# 5-oxoprolinase subunit A (pxpA) in Clostridioides difficile [Q18BQ3]

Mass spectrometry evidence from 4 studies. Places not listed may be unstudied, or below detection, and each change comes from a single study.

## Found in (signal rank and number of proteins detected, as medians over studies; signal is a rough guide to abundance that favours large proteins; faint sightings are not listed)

* cultured cells: no. 780 of 1300 (2 studies, 740 to 820)
* cultured cells (Clostridioides difficile with Agathobacter rectalis): no. 950 of 1700 (1 study)

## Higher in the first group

* Clostridioides difficile 630 grown anaerobically in mGAM medium | co-culture with Agathobacter rectalis vs mono-culture | 2-fold (n=4)

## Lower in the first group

* spores of Clostridioides difficile 630 vs vegetative cells of Clostridioides difficile 630 grown in culture | spores vs vegetative cells | 31-fold (n=3)